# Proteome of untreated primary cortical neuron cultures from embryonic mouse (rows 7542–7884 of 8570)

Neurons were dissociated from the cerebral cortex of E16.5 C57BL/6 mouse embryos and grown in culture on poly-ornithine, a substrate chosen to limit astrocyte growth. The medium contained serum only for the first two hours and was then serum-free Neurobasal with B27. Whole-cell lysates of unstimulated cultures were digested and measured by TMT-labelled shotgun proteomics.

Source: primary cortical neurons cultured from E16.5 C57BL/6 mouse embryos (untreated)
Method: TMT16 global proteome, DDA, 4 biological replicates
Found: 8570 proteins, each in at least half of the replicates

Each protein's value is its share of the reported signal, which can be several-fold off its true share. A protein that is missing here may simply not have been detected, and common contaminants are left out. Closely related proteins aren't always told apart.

7542. Dact2 [Q7TN08]: 8.1 ppm
7543. Clk3 [O35492]: 8.1 ppm
7544. Zcchc2 [Q69ZB8]: 8.1 ppm
7545. Ccm2 [Q8K2Y9]: 8.1 ppm
7546. Msantd2 [Q6NZR2]: 8.1 ppm
7547. Tmem242 [Q8VCR3]: 8.1 ppm
7548. Nr2f2 [P43135]: 8.1 ppm
7549. Bacc1 [Q9DCT6]: 8.1 ppm
7550. Pggt1b [Q8BUY9]: 8.1 ppm
7551. Mettl18 [Q9CZ09]: 8.1 ppm
7552. Neil3 [Q8K203]: 8.1 ppm
7553. Sdccag8 [Q80UF4]: 8.1 ppm
7554. Tlk1 [Q8C0V0]: 8.1 ppm
7555. Otulinl [Q3TVP5]: 8.1 ppm
7556. Nlgn1 [Q99K10]: 8 ppm
7557. Slc39a7 [Q31125]: 8 ppm
7558. Miga1 [Q4QQM5]: 8 ppm
7559. Oas2 [E9Q9A9]: 8 ppm
7560. Alkbh7 [Q9D6Z0]: 8 ppm
7561. Cdc34 [Q8CFI2]: 7.9 ppm
7562. Arl13b [Q640N2]: 7.9 ppm
7563. Fnip1 [Q68FD7]: 7.9 ppm
7564. Adcyap1 [O70176]: 7.9 ppm
7565. Btd [Q8CIF4]: 7.9 ppm
7566. Mettl23/Kcnk13 [A2AA28]: 7.9 ppm
7567. Kcnc2 [Q14B80]: 7.9 ppm
7568. Enpp4 [Q8BTJ4]: 7.9 ppm
7569. Slc37a3 [Q3TIT8]: 7.9 ppm
7570. 2700097O09Rik [Q6PGK3]: 7.9 ppm
7571. Trim65 [Q8BFW4]: 7.9 ppm
7572. Nsmce2 [Q91VT1]: 7.9 ppm
7573. Pianp [Q6P1B3]: 7.9 ppm
7574. Emx1 [Q04742]: 7.8 ppm
7575. Zdhhc18 [Q5Y5T2]: 7.8 ppm
7576. Myrip [Q8K3I4]: 7.8 ppm
7577. Kcnj6 [P48542]: 7.8 ppm
7578. Slc20a2 [Q80UP8]: 7.8 ppm
7579. Man2a1 [P27046]: 7.8 ppm
7580. Leng1 [Q9DB98]: 7.8 ppm
7581. Nphp1 [Q9QY53]: 7.8 ppm
7582. Parp10 [Q8CIE4]: 7.8 ppm
7583. Unc80 [Q8BLN6]: 7.8 ppm
7584. Tmem8b [B1AWJ4]: 7.8 ppm
7585. Fgf1 [P61148]: 7.8 ppm
7586. Adgra1 [Q8C4G9]: 7.8 ppm
7587. Zfand6 [Q9DCH6]: 7.8 ppm
7588. Acot8 [P58137]: 7.8 ppm
7589. Hexim2 [Q3TVI4]: 7.8 ppm
7590. Dync2i1 [Q8C761]: 7.8 ppm
7591. Zrsr2 [Q62377]: 7.7 ppm
7592. Fbxo46 [Q8BG80]: 7.7 ppm
7593. Naf1 [Q3UMQ8]: 7.7 ppm
7594. Usp16 [Q99LG0]: 7.7 ppm
7595. Slc43a2 [Q8CGA3]: 7.7 ppm
7596. Zng1 [Q8VEH6]: 7.7 ppm
7597. Pdpn [Q62011]: 7.7 ppm
7598. Mrps12 [O35680]: 7.7 ppm
7599. Csrnp3 [P59055]: 7.7 ppm
7600. Fads3 [Q9JJE7]: 7.7 ppm
7601. Clptm1l [Q8BXA5]: 7.7 ppm
7602. Klhl4 [B1AZQ9]: 7.7 ppm
7603. Nrip1 [Q8CBD1]: 7.6 ppm
7604. Riok1 [Q922Q2]: 7.6 ppm
7605. Nalf1 [Q8CCS2]: 7.6 ppm
7606. Lsm3 [P62311]: 7.6 ppm
7607. Sh2b2 [Q9JID9]: 7.6 ppm
7608. S100a6 [P14069]: 7.6 ppm
7609. Glyctk [Q8QZY2]: 7.6 ppm
7610. B3galnt1 [Q920V1]: 7.6 ppm
7611. Srrm3 [Q80WV7]: 7.6 ppm
7612. Zbtb20 [Q8K0L9]: 7.6 ppm
7613. Kank3 [Q9Z1P7]: 7.6 ppm
7614. Sppl3 [Q9CUS9]: 7.6 ppm
7615. Slc25a44 [Q8BGF9]: 7.6 ppm
7616. Rab43 [Q8CG50]: 7.6 ppm
7617. Mgat3 [Q5RKT9]: 7.6 ppm
7618. Crlf1 [Q9JM58]: 7.6 ppm
7619. Ube2ql1 [E9QMD2]: 7.5 ppm
7620. Rrp36 [Q3UFY0]: 7.5 ppm
7621. Exosc9 [Q9JHI7]: 7.5 ppm
7622. Nabp2 [Q8R2Y9]: 7.5 ppm
7623. Col19a1 [Q0VF58]: 7.5 ppm
7624. Mavs [Q8VCF0]: 7.5 ppm
7625. Sowaha [Q8BLS7]: 7.5 ppm
7626. H2-M10.2 [Q85ZW9]: 7.5 ppm
7627. Tgfb2 [P27090]: 7.5 ppm
7628. Slc4a1 [P04919]: 7.5 ppm
7629. Rfc5 [Q9D0F6]: 7.5 ppm
7630. Sema3d [Q8BH34]: 7.5 ppm
7631. Amdhd2 [Q8JZV7]: 7.5 ppm
7632. Plce1 [Q8K4S1]: 7.5 ppm
7633. Sdc4 [O35988]: 7.4 ppm
7634. Ormdl2 [Q9CQZ0]: 7.4 ppm
7635. Zfp324 [Q78F42]: 7.4 ppm
7636. Thap12 [Q9CUX1]: 7.4 ppm
7637. Dph5 [Q9CWQ0]: 7.4 ppm
7638. Adat1 [Q9JHI2]: 7.4 ppm
7639. Six3 [Q62233]: 7.4 ppm
7640. Slc25a28 [Q8R0Z5]: 7.4 ppm
7641. Kansl3 [A2RSY1]: 7.4 ppm
7642. Tcp11l2 [Q8K1H7]: 7.4 ppm
7643. Sbk1 [Q8QZX0]: 7.3 ppm
7644. Mov10 [P23249]: 7.3 ppm
7645. Ten1 [Q9D7K2]: 7.3 ppm
7646. Serpinb9 [O08797]: 7.3 ppm
7647. Nup37 [Q9CWU9]: 7.3 ppm
7648. Rab11fip3 [Q8CHD8]: 7.3 ppm
7649. Gpam [Q61586]: 7.3 ppm
7650. Rit1 [P70426]: 7.3 ppm
7651. H3-3a/H3-5 [P84244]: 7.3 ppm
7652. Tmem97 [Q8VD00]: 7.3 ppm
7653. LRWD1 [Q8BUI3]: 7.3 ppm
7654. Rrm2b [Q6PEE3]: 7.3 ppm
7655. Kansl2 [Q8BQR4]: 7.3 ppm
7656. Ift56 [Q8BS45]: 7.2 ppm
7657. Rnd1 [Q8BLR7]: 7.2 ppm
7658. Znf827 [Q505G8]: 7.2 ppm
7659. Prr7 [Q3V0I2]: 7.2 ppm
7660. Tsen54 [Q8C2A2]: 7.2 ppm
7661. Tmem200a [Q8C817]: 7.2 ppm
7662. Comtd1 [Q8BIG7]: 7.2 ppm
7663. Wasf2 [Q8BH43]: 7.2 ppm
7664. Nr4a2 [Q06219]: 7.2 ppm
7665. Marchf8 [Q9DBD2]: 7.2 ppm
7666. Ankrd33b [Q3U0L2]: 7.2 ppm
7667. Parm1 [Q923D3]: 7.2 ppm
7668. Mettl22 [Q8R1C6]: 7.2 ppm
7669. Secisbp2l [Q6A098]: 7.2 ppm
7670. Asxl1 [P59598]: 7.2 ppm
7671. Tmem63c [Q8CBX0]: 7.2 ppm
7672. Rel [P15307]: 7.2 ppm
7673. Wdr74 [Q8VCG3]: 7.2 ppm
7674. Vmp1 [Q99KU0]: 7.2 ppm
7675. Pomt2 [Q8BGQ4]: 7.1 ppm
7676. Nme6 [O88425]: 7.1 ppm
7677. Kif4 [P33174]: 7.1 ppm
7678. Trmt10a [Q8C1Z8]: 7.1 ppm
7679. Qser1 [A0A338P6K9]: 7.1 ppm
7680. Tasor2 [Q5DTT3]: 7.1 ppm
7681. Ppp1r13l [Q5I1X5]: 7.1 ppm
7682. Natd1 [Q9DBW3]: 7.1 ppm
7683. Rcsd1 [Q3UZA1]: 7.1 ppm
7684. Plekhm1 [Q7TSI1]: 7.1 ppm
7685. Zfp384 [D3YX49]: 7.1 ppm
7686. Rnf115 [Q9D0C1]: 7 ppm
7687. Dync2li1 [Q8K0T2]: 7 ppm
7688. Plscr3 [Q9JIZ9]: 7 ppm
7689. Slc25a33 [Q3TZX3]: 7 ppm
7690. Lig4 [Q8BTF7]: 7 ppm
7691. Dnajc15 [Q78YY6]: 7 ppm
7692. Mtnd5 [P03921]: 7 ppm
7693. Vegfa [Q00731]: 7 ppm
7694. Kmt2c [Q8BRH4]: 7 ppm
7695. Rhbdd2 [Q8VEK2]: 7 ppm
7696. Mospd3 [Q8BGG6]: 6.9 ppm
7697. Nfatc2ip [O09130]: 6.9 ppm
7698. Slc15a4 [Q91W98]: 6.9 ppm
7699. Nicn1 [Q9CQM0]: 6.9 ppm
7700. Cby1 [Q9D1C2]: 6.9 ppm
7701. Hivep3 [A2A884]: 6.9 ppm
7702. Uck2 [Q99PM9]: 6.9 ppm
7703. B3galt1 [O54904]: 6.8 ppm
7704. Rraga [Q80X95]: 6.8 ppm
7705. Cep85 [Q8BMK0]: 6.8 ppm
7706. Tomm7 [Q9D173]: 6.8 ppm
7707. Jam3 [Q9D8B7]: 6.8 ppm
7708. Prkdc [P97313]: 6.8 ppm
7709. Slc35f1 [Q8BGK5]: 6.8 ppm
7710. Nfya [P23708]: 6.8 ppm
7711. Setd6 [Q9CWY3]: 6.8 ppm
7712. Parp8 [Q3UD82]: 6.8 ppm
7713. Sulf1 [Q8K007]: 6.8 ppm
7714. Pou3f1 [P21952]: 6.8 ppm
7715. rp9 [P97762]: 6.8 ppm
7716. Phka1 [P18826]: 6.8 ppm
7717. Klf13 [Q9JJZ6]: 6.8 ppm
7718. Otud7b [B2RUR8]: 6.8 ppm
7719. Ephb3 [P54754]: 6.8 ppm
7720. Paxip1 [Q6NZQ4]: 6.7 ppm
7721. Pknox2 [Q8BG99]: 6.7 ppm
7722. Znf865 [Q3U3I9]: 6.7 ppm
7723. Inpp5k [Q8C5L6]: 6.7 ppm
7724. Thap4 [Q6P3Z3]: 6.7 ppm
7725. Hdac3 [O88895]: 6.7 ppm
7726. Tmem38a [Q3TMP8]: 6.7 ppm
7727. Airim [Q499E6]: 6.7 ppm
7728. Znf277 [E9Q6D6]: 6.7 ppm
7729. Atxn7l3 [A2AWT3]: 6.7 ppm
7730. Lrrc4c [Q8C031]: 6.7 ppm
7731. Ago3 [Q8CJF9]: 6.6 ppm
7732. Ap5b1 [Q3TAP4]: 6.6 ppm
7733. Znf513 [Q6PD29]: 6.6 ppm
7734. Eif4ebp1 [Q60876]: 6.6 ppm
7735. Tbkbp1 [A2A9T0]: 6.6 ppm
7736. Traf7 [Q922B6]: 6.6 ppm
7737. Pak4 [Q8BTW9]: 6.6 ppm
7738. Cry2 [Q9R194]: 6.6 ppm
7739. Usp53 [P15975]: 6.6 ppm
7740. Mideas [E9Q2I4]: 6.6 ppm
7741. Kmt5b [Q3U8K7]: 6.6 ppm
7742. Tnk2 [O54967]: 6.6 ppm
7743. Rpgrip1 [Q9EPQ2]: 6.6 ppm
7744. Mki67 [E9PVX6]: 6.6 ppm
7745. Lin54 [Q571G4]: 6.6 ppm
7746. Trappc6a [Q78XR0]: 6.6 ppm
7747. Angpt1 [O08538]: 6.6 ppm
7748. Polr2h [Q923G2]: 6.6 ppm
7749. Cdh18 [E9Q9Q6]: 6.5 ppm
7750. Nrip2 [Q9JHR9]: 6.5 ppm
7751. Mllt6 [B1AR09]: 6.5 ppm
7752. Mul1 [Q8VCM5]: 6.5 ppm
7753. Znf414 [Q9DCK4]: 6.5 ppm
7754. Atg14 [Q8CDJ3]: 6.5 ppm
7755. Gtf2a2 [Q80ZM7]: 6.5 ppm
7756. Tmem168 [Q91VX9]: 6.5 ppm
7757. Ccndbp1 [Q3TVC7]: 6.5 ppm
7758. Whrn [Q80VW5]: 6.5 ppm
7759. Minar2 [Q8C4X7]: 6.5 ppm
7760. Eaf1 [Q9D4C5]: 6.5 ppm
7761. Elp5 [Q99L85]: 6.5 ppm
7762. Myo10 [F8VQB6]: 6.4 ppm
7763. Trim26 [Q99PN3]: 6.4 ppm
7764. Ino80b [Q99PT3]: 6.4 ppm
7765. Zcchc9 [Q8R1J3]: 6.4 ppm
7766. Htr2a [P35363]: 6.4 ppm
7767. Trim44 [Q9QXA7]: 6.4 ppm
7768. Dot1l [Q6XZL8]: 6.4 ppm
7769. Uncharacterized protein C15orf61 homolog (Q0VG49): 6.4 ppm
7770. Dzip1l [Q499E4]: 6.4 ppm
7771. Hs6st1 [Q9QYK5]: 6.4 ppm
7772. Cldn23 [Q9D7D7]: 6.4 ppm
7773. Atrip [Q8BMG1]: 6.4 ppm
7774. Lurap1 [Q9D6I9]: 6.4 ppm
7775. Npas4 [Q8BGD7]: 6.4 ppm
7776. Abhd13 [Q80UX8]: 6.4 ppm
7777. Rpp40 [Q8R1F9]: 6.3 ppm
7778. Atp11a [P98197]: 6.3 ppm
7779. Cacna1i [E9Q7P2]: 6.3 ppm
7780. Ing5 [Q9D8Y8]: 6.3 ppm
7781. Tmed1 [Q3V009]: 6.3 ppm
7782. Kif1c [O35071]: 6.3 ppm
7783. Bach1 [P97302]: 6.3 ppm
7784. Haus5 [Q9D786]: 6.3 ppm
7785. B4galt4 [Q9JJ04]: 6.3 ppm
7786. Rara/Rarb [P11416]: 6.3 ppm
7787. Zfp280b [Q505F4]: 6.3 ppm
7788. Tmem184c [Q3TPR7]: 6.3 ppm
7789. Megf11 [Q80T91]: 6.2 ppm
7790. Zbtb17 [Q60821]: 6.2 ppm
7791. Acvr2a [P27038]: 6.2 ppm
7792. Grm8 [P47743]: 6.2 ppm
7793. Qpctl [Q8BH73]: 6.2 ppm
7794. Ankrd16 [A2AS55]: 6.2 ppm
7795. Irf3 [P70671]: 6.2 ppm
7796. Tns1 [E9Q0S6]: 6.2 ppm
7797. Naa20 [P61600]: 6.2 ppm
7798. Mid2 [Q9QUS6]: 6.2 ppm
7799. Plekhg2 [Q6KAU7]: 6.2 ppm
7800. Chfr [Q810L3]: 6.2 ppm
7801. Cck [P09240]: 6.1 ppm
7802. Polr2g [P62488]: 6.1 ppm
7803. Zfp28 [P10078]: 6.1 ppm
7804. Mtf2 [Q02395]: 6.1 ppm
7805. Tmem19 [Q91W52]: 6.1 ppm
7806. Cstpp1 [Q8BHR8]: 6.1 ppm
7807. Cdk2ap1/Cdk2ap2 [O35207]: 6.1 ppm
7808. Nufip1 [Q9QXX8]: 6.1 ppm
7809. Cfap74 [Q3UY96]: 6.1 ppm
7810. Hdac11 [Q91WA3]: 6.1 ppm
7811. B3gat2 [P59270]: 6.1 ppm
7812. Zc3h7a [E9PWW6]: 6.1 ppm
7813. Poc5 [Q9DBS8]: 6.1 ppm
7814. Wdr90 [Q6ZPG2]: 6.1 ppm
7815. Bend4 [P86174]: 6.1 ppm
7816. Znf821 [Q6PD05]: 6.1 ppm
7817. Dhrsx [Q8VBZ0]: 6 ppm
7818. Fndc3b [Q6NWW9]: 6 ppm
7819. Kbtbd7 [G5E8C2]: 6 ppm
7820. Phlda1 [Q62392]: 6 ppm
7821. Slc39a3 [Q99K24]: 6 ppm
7822. Pofut1 [Q91ZW2]: 6 ppm
7823. Dusp15 [Q8R4V2]: 6 ppm
7824. Selenoi [Q80TA1]: 6 ppm
7825. Clk4 [O35493]: 6 ppm
7826. Kptn [Q8VCX6]: 6 ppm
7827. Fbf1 [A2A870]: 6 ppm
7828. Fbxo11 [Q7TPD1]: 6 ppm
7829. Polr2l [P62876]: 6 ppm
7830. Gtpbp6 [Q3U6U5]: 6 ppm
7831. Castor2 [Q8CAB8]: 5.9 ppm
7832. Shq1 [Q7TMX5]: 5.9 ppm
7833. Cacng4 [Q9JJV4]: 5.9 ppm
7834. Lama1 [P19137]: 5.9 ppm
7835. Timm21 [Q8CCM6]: 5.9 ppm
7836. Trmo [Q562D6]: 5.9 ppm
7837. Edrf1 [Q6GQV7]: 5.9 ppm
7838. Recql5 [Q8VID5]: 5.9 ppm
7839. Cacfd1 [Q8BG21]: 5.9 ppm
7840. Zfp433 [F7AFE4]: 5.9 ppm
7841. Nfyb [P63139]: 5.9 ppm
7842. Ddx39a [Q8VDW0]: 5.9 ppm
7843. Pdgfc [Q8CI19]: 5.9 ppm
7844. Pcdha7 [Q91Y13]: 5.9 ppm
7845. Syt17 [Q920M7]: 5.9 ppm
7846. Slc12a7 [Q9WVL3]: 5.9 ppm
7847. Rprm [Q9JJ72]: 5.8 ppm
7848. Znf32 [Q80V23]: 5.8 ppm
7849. Pcdhgb7 [Q91XX3]: 5.8 ppm
7850. Fut9 [O88819]: 5.8 ppm
7851. Dennd11 [Q3UHG7]: 5.8 ppm
7852. Asb3 [Q9WV72]: 5.8 ppm
7853. Ubxn10 [Q8BG34]: 5.8 ppm
7854. Slc25a38 [Q91XD8]: 5.8 ppm
7855. Smoc2 [Q8CD91]: 5.8 ppm
7856. Scube3 [Q66PY1]: 5.8 ppm
7857. Ckap2l [Q7TS74]: 5.7 ppm
7858. Aagab [Q8R2R3]: 5.7 ppm
7859. Arhgef4 [Q7TNR9]: 5.7 ppm
7860. Znf655 [Q9CZP3]: 5.7 ppm
7861. Dpy19l4 [A2AJQ3]: 5.7 ppm
7862. Rnpc3 [Q3UZ01]: 5.7 ppm
7863. Bmpr1a [P36895]: 5.7 ppm
7864. Mgat1 [P27808]: 5.7 ppm
7865. Lrrc61 [Q8R2R5]: 5.7 ppm
7866. Rgs2 [O08849]: 5.7 ppm
7867. Serpine1 [P22777]: 5.7 ppm
7868. Hmgcll1 [Q8JZS7]: 5.7 ppm
7869. Spout1 [Q3UHX9]: 5.7 ppm
7870. Adamtsl1 [Q8BLI0]: 5.7 ppm
7871. Vav3 [Q9R0C8]: 5.7 ppm
7872. Mttp [O08601]: 5.7 ppm
7873. Kctd15 [Q8K0E1]: 5.7 ppm
7874. Pcdhga7 [Q6DD96]: 5.7 ppm
7875. Spry1 [Q9QXV9]: 5.7 ppm
7876. Mgat4b [Q812F8]: 5.7 ppm
7877. Dpcd [Q8BPA8]: 5.7 ppm
7878. Tafa1 [Q7TPG8]: 5.7 ppm
7879. Reep6 [Q9JM62]: 5.7 ppm
7880. Bicral [Q8CHH5]: 5.6 ppm
7881. Tmem59 [Q9QY73]: 5.6 ppm
7882. Atp7a [Q64430]: 5.6 ppm
7883. Rbm18 [Q9CR83]: 5.6 ppm
7884. Hykk [Q5U5V2]: 5.6 ppm